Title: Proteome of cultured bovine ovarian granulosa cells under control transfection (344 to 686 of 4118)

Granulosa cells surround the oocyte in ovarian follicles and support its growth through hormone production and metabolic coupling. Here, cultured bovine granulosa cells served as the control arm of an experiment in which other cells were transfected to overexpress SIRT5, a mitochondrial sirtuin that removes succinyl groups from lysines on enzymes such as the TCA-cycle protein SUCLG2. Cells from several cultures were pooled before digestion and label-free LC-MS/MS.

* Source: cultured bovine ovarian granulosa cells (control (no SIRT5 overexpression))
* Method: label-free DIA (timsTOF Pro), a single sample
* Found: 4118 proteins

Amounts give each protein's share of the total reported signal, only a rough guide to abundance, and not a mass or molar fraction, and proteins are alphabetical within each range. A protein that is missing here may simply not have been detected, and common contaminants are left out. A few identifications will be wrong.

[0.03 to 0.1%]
* A0A3Q1LGG1
* A0A3Q1LT33
* A0A3Q1M7N6
* A0A3Q1NLQ9
* AARS1 (Alanine--tRNA ligase) [A6QLT9]
* ACAA2 (3-ketoacyl-CoA thiolase, mitochondrial) [Q3T0R7]
* ACADM (Medium-chain specific acyl-CoA dehydrogenase, mitochondrial) [Q3SZB4]
* ACADS (Short-chain specific acyl-CoA dehydrogenase, mitochondrial) [F1MVL2]
* ACAT2 (Acetyl-CoA acetyltransferase 2) [A0A3Q1MUM9]
* ACOT9 (Acyl-coenzyme A thioesterase 9, mitochondrial) [Q3SWX2]
* ACSF2 (Medium-chain acyl-CoA ligase ACSF2, mitochondrial) [Q17QJ1]
* ACTR2 (Actin-related protein 2) [A7MB62]
* AIMP2 (Aminoacyl tRNA synthase complex-interacting multifunctional protein 2) [Q0II26]
* ALDH2 (Aldehyde dehydrogenase, mitochondrial) [P20000]
* ALDH6A1 (Methylmalonate-semialdehyde/malonate-semialdehyde dehydrogenase [acylating], mitochondrial) [A0A3Q1LN22]
* ALDH7A1 (Alpha-aminoadipic semialdehyde dehydrogenase) [A0A3S5ZP98]
* ALYREF (THO complex subunit 4) [Q3T0I4]
* ANXA7 (Annexin A7) [P20072]
* AP1G1 (AP-1 complex subunit gamma) [F1MF68]
* AP1M1 (AP-1 complex subunit mu-1) [Q2KJ81]
* AP2B1 (AP-2 complex subunit beta) [P63009]
* AP2M1 (AP-2 complex subunit mu) [Q3ZC13]
* API5 (Apoptosis inhibitor 5) [E1BEI0]
* ARF1 (ADP-ribosylation factor 1) [P84080]
* ARL6IP5 (PRA1 family protein 3) [Q5E9M1]
* ARPC1A (Actin-related protein 2/3 complex subunit 1A) [Q1JP79]
* ARPC1B (Actin-related protein 2/3 complex subunit 1B) [Q58CQ2]
* ARPC3 (Actin-related protein 2/3 complex subunit 3) [Q3T035]
* ARPC4 (Actin-related protein 2/3 complex subunit 4) [Q148J6]
* ASAH1 (Acid ceramidase) [Q17QB3]
* ASNS (Asparagine synthetase [glutamine-hydrolyzing]) [Q1LZA3]
* ATL3 (ATL3 protein) [A5PJD6]
* ATP5F1C (ATP synthase F(1) complex subunit gamma, mitochondrial) [P05631]
* ATP5F1D (ATP synthase F(1) complex subunit delta, mitochondrial) [P05630]
* ATP5ME (ATP synthase F(0) complex subunit e, mitochondrial) [Q00361]
* ATP5PB (ATP synthase peripheral stalk subunit b, mitochondrial) [P13619]
* ATP6V1A (V-type proton ATPase catalytic subunit A) [P31404]
* ATP6V1B2 (V-type proton ATPase subunit B, brain isoform) [P31408]
* BANF1 (Barrier-to-autointegration factor) [P61283]
* BCKDHA (2-oxoisovalerate dehydrogenase subunit alpha, mitochondrial) [P11178]
* BLVRA (Biliverdin reductase A) [A5D7K0]
* BSG (Basigin) [F6RFP6]
* BTAF1 (B-TFIID TATA-box binding protein associated factor 1) [F1N507]
* C1QBP (Complement component 1 Q subcomponent-binding protein, mitochondrial) [Q3T0B6]
* CACYBP (Calcyclin-binding protein) [Q3T168]
* CAD (Multifunctional protein CAD) [F1MVC0]
* CALU (Calumenin) [A0A3Q1NC75]
* CAND1 (Cullin-associated NEDD8-dissociated protein 1) [A7MBJ5]
* CAST (Calpastatin) [A0A3Q1LI46]
* CAT (Catalase) [P00432]
* CAVIN1 (Caveolae associated protein 1) [E1BNE7]
* CCT7 (T-complex protein 1 subunit eta) [Q2NKZ1]
* CDC42 (Cell division control protein 42 homolog) [Q2KJ93]
* CIP29 (SAP domain-containing ribonucleoprotein) [Q2TBX1]
* CLIC4 (Chloride intracellular channel protein 4) [Q9XSA7]
* CLIP1 (CAP-Gly domain containing linker protein 1) [A0A3Q1LQZ3]
* CLPTM1 (Putative lipid scramblase CLPTM1) [Q2NL17]
* CMPK1 (UMP-CMP kinase) [Q2KIW9]
* CNN2 (Calponin-2) [Q3SYU6]
* CNN3 (Calponin-3) [Q32L92]
* COL4A1 (Collagen alpha-1(IV) chain) [Q7SIB2]
* COL5A2 (Collagen type V alpha 2 chain) [F1N2Y2]
* COPA (Coatomer subunit alpha) [A0A140T856]
* COPB1 (Coatomer subunit beta) [A0JN39]
* COPB2 (Coatomer subunit beta') [P35605]
* COPG1 (Coatomer subunit gamma-1) [P53620]
* COPG2 (Coatomer subunit gamma-2) [A2VE21]
* COPS5 (COP9 signalosome complex subunit 5) [F1MBP8]
* CORO1C (Coronin) [A2VDN8]
* COX6A1 (Cytochrome c oxidase subunit 6A1, mitochondrial) [P13182]
* COX6B1 (Cytochrome c oxidase subunit 6B1) [P00429]
* CPNE3 (Copine-3) [A5PJY9]
* CPOX (Oxygen-dependent coproporphyrinogen-III oxidase, mitochondrial) [E1BKY9]
* CRIP1 (Cysteine-rich protein 1) [Q56K04]
* CSRP2 (Cysteine and glycine-rich protein 2) [Q32LE9]
* CTNNA1 (Catenin alpha-1) [F1MM34]
* CTNNB1 (Catenin beta-1) [Q0VCX4]
* CTNND1 (Catenin delta 1) [A0A3Q1LLH4]
* CUTA (Protein CutA) [F1N5T0]
* DARS1 (Aspartate--tRNA ligase, cytoplasmic) [Q3SYZ4]
* DBI (Acyl-CoA-binding protein) [P07107]
* DDB1 (DNA damage-binding protein 1) [A1A4K3]
* DDX1 (ATP-dependent RNA helicase DDX1) [Q0IIK5]
* DDX17 (RNA helicase) [A7E307]
* DDX21 (Nucleolar RNA helicase 2) [F6QHI8]
* DDX6 (Probable ATP-dependent RNA helicase DDX6) [A0A3Q1LHB1]
* DES (Desmin) [O62654]
* DHX9 (ATP-dependent RNA helicase A) [Q28141]
* DLAT (Dihydrolipoyllysine-residue acetyltransferase component of pyruvate dehydrogenase complex) [P11180]
* DLD (Dihydrolipoyl dehydrogenase, mitochondrial) [F1N206]
* DLST (Dihydrolipoyllysine-residue succinyltransferase component of 2-oxoglutarate dehydrogenase complex, mitochondrial) [P11179]
* DNAJA1 (DnaJ homolog subfamily A member 1) [Q5E954]
* DNAJB11 (DnaJ homolog subfamily B member 11) [Q3ZBA6]
* DNAJB4 (DnaJ homolog subfamily B member 4) [Q2KIT4]
* DNAJC5 (DnaJ homolog subfamily C member 5) [Q29455]
* DNPEP (Aspartyl aminopeptidase) [Q2HJH1]
* ECHS1 (Enoyl-CoA hydratase, mitochondrial) [Q58DM8]
* EEF1B (Elongation factor 1-beta) [Q5E983]
* EHD1 (EH domain-containing protein 1) [Q5E9R3]
* EIF1AX (Eukaryotic translation initiation factor 4C) [Q32LC3]
* EIF2S3 (Eukaryotic translation initiation factor 2 subunit 3) [Q2KHU8]
* EIF3A (Eukaryotic translation initiation factor 3 subunit A) [E1B7R4]
* EIF3E (Eukaryotic translation initiation factor 3 subunit E) [Q3T102]
* EIF4A1 (Eukaryotic initiation factor 4A-I) [Q3SZ54]
* EIF5 (Eukaryotic translation initiation factor 5) [F1N0F7]
* EIF5A (Eukaryotic translation initiation factor 5A-1) [Q6EWQ7]
* ERH (Enhancer of rudimentary homolog) [Q3SZC0]
* ERP44 (Endoplasmic reticulum resident protein 44) [Q3T0L2]
* ESYT2 (Extended synaptotagmin-2) [A0A3Q1M4B7]
* ETFB (Electron transfer flavoprotein subunit beta) [Q2TBV3]
* F1MYC9
* F1N365
* F2Z4F5
* FHL2 (Four and a half LIM domains protein 2) [Q2KI95]
* FIS1 (Mitochondrial fission 1 protein) [Q3T0I5]
* FKBP7 (peptidylprolyl isomerase) [A6QPJ6]
* FUBP1 (Far upstream element-binding protein 1) [A0A3Q1LM31]
* FUS (RNA-binding protein FUS) [Q28009]
* G3BP1 (Ras GTPase-activating protein-binding protein 1) [Q32LC7]
* GCN1 (GCN1 activator of EIF2AK4) [F1MZT7]
* GET3 (ATPase GET3) [A5PJI5]
* GLB1 (Beta-galactosidase) [A0A3Q1NDQ7]
* GNAI2 (Guanine nucleotide-binding protein G(i) subunit alpha-2) [A7MBH9]
* GOT1 (Aspartate aminotransferase, cytoplasmic) [P33097]
* GRPEL1 (GrpE protein homolog 1, mitochondrial) [Q3SZC1]
* GUSB (Beta-glucuronidase) [A0A3Q1LMC1]
* HADHA (enoyl-CoA hydratase) [A0A3Q1NDR1]
* HINT1 (Adenosine 5'-monophosphoramidase HINT1) [P62958]
* HK1 (hexokinase) [A0A3Q1M0F0]
* HNRNPAB (Heterogeneous nuclear ribonucleoprotein A/B) [A0A3Q1LZD9]
* HNRNPD (Heterogeneous nuclear ribonucleoprotein D0) [A0A3Q1M8I4]
* HNRNPF (Heterogeneous nuclear ribonucleoprotein F) [Q5E9J1]
* HNRPC (Heterogeneous nuclear ribonucleoprotein C (C1/C2)) [Q3SX47]
* HP1BP3 (Heterochromatin protein 1-binding protein 3) [Q08DU9]
* HSD3B (3 beta-hydroxysteroid dehydrogenase/Delta 5-->4-isomerase) [P14893]
* HSPA1B/HSPA1A (Heat shock 70 kDa protein 1B) [Q27965]
* IARS1 (Isoleucine--tRNA ligase, cytoplasmic) [A7MBC5]
* IDH3B (Isocitrate dehydrogenase [NAD] subunit beta, mitochondrial) [O77784]
* IDH3G (Isocitrate dehydrogenase [NAD] subunit gamma, mitochondrial) [Q58CP0]
* ILF2 (Interleukin enhancer-binding factor 2) [F2Z4E7]
* ILK (Scaffold protein ILK) [Q3SWY2]
* ITGA5 (Integrin alpha-5) [Q27977]
* ITGB3 (Integrin beta) [F1MTN1]
* KARS1 (Lysine--tRNA ligase) [F1MMK8]
* KHDRBS1 (KH domain-containing, RNA-binding, signal transduction-associated protein 1) [Q29RQ2]
* KHSRP (Far upstream element-binding protein 2) [A0A3Q1NE05]
* LAMP1 (Lysosome-associated membrane glycoprotein 1) [Q05204]
* LARS1 (Leucine--tRNA ligase, cytoplasmic) [A0A3S5ZPT9]
* LGALS3 (Galectin) [A6QLZ0]
* LIMS2 (LIM and senescent cell antigen-like-containing domain protein 2) [Q2KJ33]
* LMNB1 (Lamin-B1) [A7YY47]
* LONP1 (Lon protease homolog, mitochondrial) [Q59HJ6]
* LRP1 (Prolow-density lipoprotein receptor-related protein 1) [E1BGJ0]
* LRPAP1 (LDL receptor related protein associated protein 1) [A0A3Q1MD85]
* LRPPRC (Leucine-rich PPR motif-containing protein, mitochondrial) [E1BPX9]
* MACF1 (Microtubule actin crosslinking factor 1) [A0A3Q1ME09]
* MANF (Mesencephalic astrocyte-derived neurotrophic factor) [P80513]
* MAP1A (Microtubule associated protein 1A) [A0A3Q1M9Z4]
* MAP4 (Microtubule-associated protein) [F1MAZ1]
* MAPRE1 (Microtubule-associated protein RP/EB family member 1) [Q3ZBD9]
* ME1 (Malic enzyme) [A0A3Q1MWC7]
* ME2 (Malic enzyme) [A0A3Q1MWG7]
* MFGE8 (Lactadherin) [Q95114]
* MIF (Macrophage migration inhibitory factor) [P80177]
* MPC2 (Mitochondrial pyruvate carrier) [E1BD64]
* MPDU1 (Mannose-P-dolichol utilization defect 1 protein) [Q148D6]
* MRC2 (C-type mannose receptor 2) [A0A3Q1M5H7]
* MTAP (S-methyl-5'-thioadenosine phosphorylase) [Q3MHF7]
* MTCH1 (Mitochondrial carrier homolog 1) [A7YY65]
* MYADM (Myeloid-associated differentiation marker) [Q0VCK1]
* MYBBP1A (MYB binding protein 1a) [E1BKX3]
* MYO1B (Unconventional myosin-Ib) [A0A3Q1MBW7]
* MYO1C (Unconventional myosin-Ic) [Q27966]
* MYO6 (Unconventional myosin-VI) [E1BPK6]
* MYOF (Myoferlin) [F1N3I4]
* NAPA (NSF attachment protein alpha) [A0A3Q1M6H3]
* NAXE (NAD(P)H-hydrate epimerase) [Q6QRN6]
* NCAM1 (Neural cell adhesion molecule 1) [P31836]
* NCL (Nucleolin) [E1B8K6]
* NDUFA4 (Cytochrome c oxidase subunit NDUFA4) [Q01321]
* NDUFA8 (NADH dehydrogenase [ubiquinone] 1 alpha subcomplex subunit 8) [P42029]
* NDUFA9 (NADH dehydrogenase [ubiquinone] 1 alpha subcomplex subunit 9, mitochondrial) [P34943]
* NDUFAB1 (Acyl carrier protein, mitochondrial) [P52505]
* NDUFS1 (NADH-ubiquinone oxidoreductase 75 kDa subunit, mitochondrial) [P15690]
* NDUFS8 (NADH dehydrogenase [ubiquinone] iron-sulfur protein 8, mitochondrial) [P42028]
* NDUFV3 (NADH dehydrogenase [ubiquinone] flavoprotein 3, mitochondrial) [A0A3Q1LWN4]
* NEXN (Nexilin) [E1BDF0]
* NIBAN2 (Protein Niban 2) [F1MD34]
* NONO (Non-POU domain-containing octamer-binding protein) [Q2KJ42]
* NPEPPS (Aminopeptidase) [E1BP91]
* NPM1 (Nucleophosmin) [Q3T160]
* NT5C2 (Cytosolic purine 5'-nucleotidase) [O46411]
* NT5E (5'-nucleotidase) [Q05927]
* OGDH (2-oxoglutarate dehydrogenase complex component E1) [Q148N0]
* OPA1 (Dynamin-like GTPase OPA1, mitochondrial) [A0A3Q1LJL3]
* OSTF1 (Osteoclast-stimulating factor 1) [Q8MJ50]
* OXSR1 (Serine/threonine-protein kinase OSR1) [F1MYV9]
* PA2G4 (Proliferation-associated protein 2G4) [Q3ZBH5]
* PABPC1 (Polyadenylate-binding protein 1) [P61286]
* PAICS (Phosphoribosylaminoimidazole carboxylase) [F1MN04]
* PAPSS2 (3'-phosphoadenosine 5'-phosphosulfate synthase 2) [F1N085]
* PARK7 (Parkinson disease protein 7 homolog) [Q5E946]
* PARVA (Parvin alpha) [A0A3Q1LMM6]
* PC (Pyruvate carboxylase, mitochondrial) [Q29RK2]
* PDCD11 (Protein RRP5 homolog) [A7MB10]
* PDHA1 (Pyruvate dehydrogenase E1 component subunit alpha, somatic form, mitochondrial) [A7MB35]
* PDHB (Pyruvate dehydrogenase E1 component subunit beta, mitochondrial) [P11966]
* PDLIM3 (PDZ and LIM domain protein 3) [Q3SYZ8]
* PGRMC1 (Membrane-associated progesterone receptor component 1) [Q17QC0]
* PGRMC2 (Membrane-associated progesterone receptor component 1) [F6QJJ8]
* PHB2 (Prohibitin-2) [Q2HJ97]
* PLOD1 (Procollagen-lysine,2-oxoglutarate 5-dioxygenase 1) [O77588]
* PMPCA (Mitochondrial-processing peptidase subunit alpha) [Q0P5M8]
* PNP (Purine nucleoside phosphorylase) [P55859]
* POLDIP2 (Polymerase delta-interacting protein 2) [A5D9H9]
* PPP2CA (Serine/threonine-protein phosphatase 2A catalytic subunit alpha isoform) [P67774]
* PRDX3 (Thioredoxin-dependent peroxide reductase, mitochondrial) [P35705]
* PRDX5 (Peroxiredoxin-5, mitochondrial) [Q9BGI1]
* PRKACA (cAMP-dependent protein kinase catalytic subunit alpha) [P00517]
* PRKCSH (Glucosidase 2 subunit beta) [Q28034]
* PRPF19 (Pre-mRNA-processing factor 19) [Q08E38]
* PSAP (Prosaposin) [P26779]
* PSIP1 (PC4 and SFRS1-interacting protein) [Q8MJG1]
* PSMA1 (Proteasome subunit alpha type-1) [Q3T0X5]
* PSMA3 (Proteasome subunit alpha type-3) [Q58DU5]
* PSMB2 (Proteasome subunit beta type-2) [Q5E9K0]
* PSMB4 (Proteasome subunit beta type-4) [Q3T108]
* PSMB5 (Proteasome subunit beta type-5) [Q32KL2]
* PSMC1 (26S proteasome regulatory subunit 4) [A4FUZ3]
* PSMC4 (26S proteasome regulatory subunit 6B) [Q3T030]
* PSMC5 (26S proteasome regulatory subunit 8) [P62194]
* PSMC6 (26S proteasome regulatory subunit 10B) [Q2KIW6]
* PSMD12 (26S proteasome non-ATPase regulatory subunit 12) [Q2KJ25]
* PSMD13 (26S proteasome non-ATPase regulatory subunit 13) [Q5E964]
* PSMD2 (26S proteasome non-ATPase regulatory subunit 2) [P56701]
* PSMD5 (26S proteasome non-ATPase regulatory subunit 5) [Q0P5A6]
* PSMD6 (Proteasome 26S subunit, non-ATPase 6) [F1MXE4]
* PSME1 (Proteasome activator complex subunit 1) [Q4U5R3]
* PSPH (Phosphoserine phosphatase) [Q2KHU0]
* PTGES3 (Prostaglandin E synthase 3) [Q3ZBF7]
* PTK7 (Inactive tyrosine-protein kinase 7) [F1MWK8]
* PYCR3 (Pyrroline-5-carboxylate reductase 3) [Q58D08]
* QARS1 (Glutamine--tRNA ligase) [Q3MHH4]
* QPRT (Nicotinate-nucleotide pyrophosphorylase [carboxylating]) [A0A3Q1M3Z8]
* RAB10 (small monomeric GTPase) [A6QLS9]
* RAB11B (Ras-related protein Rab-11B) [Q3MHP2]
* RAC1 (Ras-related C3 botulinum toxin substrate 1) [P62998]
* RBM8A (RNA-binding protein 8A) [Q3ZCE8]
* RBP1 (Retinol-binding protein 1) [P02694]
* RCN1 (Reticulocalbin-1) [G3N2L2]
* RCN3 (Reticulocalbin-3) [Q2KJ39]
* REEP5 (Receptor expression-enhancing protein 5) [Q29RM3]
* RHOA (Transforming protein RhoA) [P61585]
* RNPS1 (RNA-binding protein with serine-rich domain 1) [A6QR16]
* RPL13 (Large ribosomal subunit protein eL13) [Q56JZ1]
* RPL13A (Large ribosomal subunit protein uL13) [Q3SZ90]
* RPL23A (Large ribosomal subunit protein uL23) [Q24JY1]
* RPL26 (Large ribosomal subunit protein uL24) [P61257]
* RPL37A (Large ribosomal subunit protein eL43) [Q3MIC0]
* RPL38 (Large ribosomal subunit protein eL38) [Q32PB9]
* RPLP0 (Large ribosomal subunit protein uL10) [Q95140]
* RPLP2 (Large ribosomal subunit protein P2) [P42899]
* RPS13 (Small ribosomal subunit protein uS15) [Q56JX8]
* RPS15A (Small ribosomal subunit protein uS8) [Q76I82]
* RPS2 (Small ribosomal subunit protein uS5) [O18789]
* RPS21 (Small ribosomal subunit protein eS21) [Q32PB8]
* RPS24 (Small ribosomal subunit protein eS24) [Q56JU9]
* RPS27 (Small ribosomal subunit protein eS27) [Q2KHT7]
* RPS27L (Small ribosomal subunit protein eS27-like) [Q3T0B7]
* RPS5 (Small ribosomal subunit protein uS7) [Q5E988]
* RPS8 (Small ribosomal subunit protein eS8) [Q5E958]
* RRAS (RAS related) [Q2TBH2]
* RRBP1 (Ribosome-binding protein 1) [A0A3Q1LHT7]
* RSL1D1 (Ribosomal L1 domain-containing protein 1) [A4FV97]
* RTCB (RNA-splicing ligase RtcB homolog) [Q5E9T9]
* RTN4 (Reticulon) [F1N405]
* RUVBL2 (RuvB-like 2) [Q2TBU9]
* SAFB (SAFB protein) [A5PJP2]
* SARS1 (Serine--tRNA ligase, cytoplasmic) [Q9GMB8]
* SCARB2 (Scavenger receptor class B member 2) [A0A3S5ZPN6]
* SCFD1 (Sec1 family domain-containing protein 1) [E1BG76]
* SEC11C (Signal peptidase complex catalytic subunit SEC11) [Q2KI36]
* SEC13 (Protein SEC13 homolog) [Q3ZCC9]
* SEC23B (Protein transport protein Sec23B) [Q3SZN2]
* SEC24C (SEC24 homolog C, COPII coat complex component) [A0A3Q1LU21]
* SEC31A (Protein transport protein Sec31A) [A0A3Q1N0N9]
* SEC61A1 (Protein transport protein Sec61 subunit alpha isoform 1) [Q5EA68]
* SEC61B (Protein transport protein Sec61 subunit beta) [Q2NKT5]
* SEPTIN2 (Septin-2) [Q2NKY7]
* SERBP1 (SERPINE1 mRNA binding protein 1) [A1L5B7]
* SET (SET nuclear oncogene) [Q2TBR3]
* SFPQ (Splicing factor proline and glutamine rich) [E1BQ37]
* SH3BGRL3 (SH3 domain-binding glutamic acid-rich-like protein 3) [Q3ZCL8]
* SH3GLB1 (Endophilin-B1) [Q32LM0]
* SLC25A12 (Solute carrier family 25 member 12) [A0A3Q1M9V5]
* SLMAP (Sarcolemmal membrane-associated protein) [A0A3Q1LZA0]
* SND1 (Staphylococcal nuclease domain-containing protein 1) [Q863B3]
* SNRPE (Small nuclear ribonucleoprotein E) [A4FUI2]
* SNRPN/SNRPB (Small nuclear ribonucleoprotein-associated protein N) [Q17QN3]
* SPCS2 (Signal peptidase complex subunit 2) [E1BEI2]
* SRPRB (Signal recognition particle receptor subunit beta) [F1MLG1]
* SRSF1 (Serine/arginine-rich splicing factor 1) [Q0VCY7]
* SRSF3 (Serine/arginine-rich splicing factor 3) [Q3SZR8]
* SSB (Lupus La protein homolog) [P10881]
* STAT1 (Signal transducer and activator of transcription) [A0A3Q1ME65]
* STBD1 (Starch-binding domain-containing protein 1) [E1BAJ4]
* STOM (STOM protein) [A8E4P3]
* STOML2 (Stomatin-like protein 2, mitochondrial) [Q32LL2]
* STT3A (Dolichyl-diphosphooligosaccharide--protein glycosyltransferase subunit STT3A) [Q2KJI2]
* SULT1A1 (Sulfotransferase 1A1) [P50227]
* TCEB2 (Elongin-B) [Q3SZ32]
* TECR (Very-long-chain enoyl-CoA reductase) [Q3ZCD7]
* TKT (Transketolase) [Q6B855]
* TM9SF2 (Transmembrane 9 superfamily member) [F1N672]
* TMED7 (Transmembrane emp24 domain-containing protein 7) [A4IFT6]
* TMEM33 (Transmembrane protein 33) [A0A3Q1M5C4]
* TOMM22 (Mitochondrial import receptor subunit TOM22 homolog) [A6QPI6]
* TOP2B (DNA topoisomerase 2) [A0A3Q1M9M6]
* TPP2 (Tripeptidyl-peptidase 2) [A5PK39]
* TPT1 (Translationally-controlled tumor protein) [Q5E984]
* TUBB6 (Tubulin beta-6 chain) [Q2HJ81]
* TUFM (Elongation factor Tu, mitochondrial) [P49410]
* U2AF2 (Splicing factor U2AF subunit) [Q24JZ8]
* UBE2N (Ubiquitin-conjugating enzyme E2 N) [Q0P5K3]
* UCHL1 (Ubiquitin carboxyl-terminal hydrolase isozyme L1) [P23356]
* UFM1 (Ubiquitin-fold modifier 1) [Q2KJG2]
* UGGT1 (UDP-glucose ceramide glucosyltransferase-like 1) [A0A3Q1LLZ3]
* UQCRC1 (Cytochrome b-c1 complex subunit 1, mitochondrial) [P31800]
* USP14 (Ubiquitin carboxyl-terminal hydrolase 14) [Q0IIF7]
* USP5 (Ubiquitin carboxyl-terminal hydrolase) [F1N3P2]
* VAPA (Vesicle-associated membrane protein-associated protein A) [Q0VCY1]
* VDAC1 (Non-selective voltage-gated ion channel VDAC1) [P45879]
* VDAC3 (Non-selective voltage-gated ion channel VDAC3) [Q9MZ13]
* VKORC1 (Vitamin K epoxide reductase complex subunit 1) [Q6B4J2]
* VPS35 (Vacuolar protein sorting-associated protein 35) [Q2HJG5]
* VWA5A (von Willebrand factor A domain-containing protein 5A) [F1N0E6]
* WARS1 (Tryptophan--tRNA ligase, cytoplasmic) [P17248]
* XPNPEP1 (Xaa-Pro aminopeptidase 1) [Q1JPJ2]
* YARS1 (Tyrosine--tRNA ligase) [F1MHM5]
* YKT6 (Synaptobrevin homolog YKT6) [Q3T000]
* YWHAB (Tyrosine 3-monooxygenase/tryptophan 5-monooxygenase activation protein beta) [A0A140T894]
* YWHAH (14-3-3 protein eta) [P68509]
* ZNF207 (Zinc finger protein 207) [A0A3Q1M3E0]